Title: minE Cell division topological specificity factor, Pseudomonas aeruginosa

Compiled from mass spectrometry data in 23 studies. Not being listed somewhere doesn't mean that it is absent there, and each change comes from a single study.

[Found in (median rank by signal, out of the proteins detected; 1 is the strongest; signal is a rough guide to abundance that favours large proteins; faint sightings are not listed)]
- cultured cells — no. 760 of 2600 (18 studies, middle half 510 to 880)
- cultured cells (Pseudomonas aeruginosa with Pseudomonas phage phiKZ) — no. 1100 of 3000 (2 studies, 1000 to 1100)
- intracellular in epithelial cells (Pseudomonas aeruginosa with Homo sapiens) — no. 1500 of 4200 (1 study)
- cultured cells (Pseudomonas aeruginosa with Pseudomonas phage WCHPA-P1) — no. 1900 of 3400 (1 study)

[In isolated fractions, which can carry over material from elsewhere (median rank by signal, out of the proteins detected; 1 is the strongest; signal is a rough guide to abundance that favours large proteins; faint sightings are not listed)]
- cultured cells, membranes — no. 300 of 3600 (1 study)
- cultured cells, soluble fraction — no. 360 of 2200 (1 study)

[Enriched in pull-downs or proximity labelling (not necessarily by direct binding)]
- heme probe IW02 vs DMSO, in probe-labelled, biotin-enriched proteins from Pseudomonas aeruginosa PAO1 cells: 2.3× (n=4)